# Ranbp1l1 – Ran-specific GTPase-activating protein, Rattus norvegicus

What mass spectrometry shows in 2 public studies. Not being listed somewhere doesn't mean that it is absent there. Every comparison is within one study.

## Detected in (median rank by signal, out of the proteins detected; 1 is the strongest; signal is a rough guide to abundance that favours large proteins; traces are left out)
• glomerulus [no. 580 of 6200 (1 study)]
• kidney tubules [no. 1100 of 5900 (1 study)]
• testis [no. 2900 of 5600 (1 study)]